**Uncharacterized protein (NONO) in Gallus gallus [A0A8V0YZ19]**

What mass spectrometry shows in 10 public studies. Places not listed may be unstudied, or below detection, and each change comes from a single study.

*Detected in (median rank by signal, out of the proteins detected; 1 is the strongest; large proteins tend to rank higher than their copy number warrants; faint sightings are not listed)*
chondrogenic micromass culture	rank 53 of 5900 (1 study)
bursa of Fabricius (Gallus gallus with Reticuloendotheliosis virus)	rank 120 of 5600 (1 study)
midbrain	rank 250 of 5800 (1 study)
DT40 cells	rank 350 of 5100 (2 studies, 330 to 360)
skeletal muscle	rank 350 of 1000 (1 study)
brain	rank 970 of 6300 (1 study)
embryonic fibroblasts	rank 720 of 2300 (1 study)
liver	rank 990 of 3300 (2 studies, 400 to 1600)

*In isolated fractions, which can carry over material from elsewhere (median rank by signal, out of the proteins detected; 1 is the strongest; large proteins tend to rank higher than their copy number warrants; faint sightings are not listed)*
DT40 cells, chromatin	rank 53 of 4200 (1 study)

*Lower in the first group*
chondrogenic micromass cultures from chicken embryonic limb bud chondroprogenitor cells | day 15 vs day 1 of chondrogenic culture | 3.1-fold (n=3)
chondrogenic micromass cultures from chicken embryonic limb bud chondroprogenitor cells | day 6 vs day 1 of chondrogenic culture | 2.6-fold (n=3)

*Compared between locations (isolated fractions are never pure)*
Gallus gallus embryo cells | migrasomes (collagen) vs cell body | 2.9-fold lower (n=3)
Gallus gallus embryo cells | migrasomes (trypsin) vs cell body | 2.8-fold lower (n=2)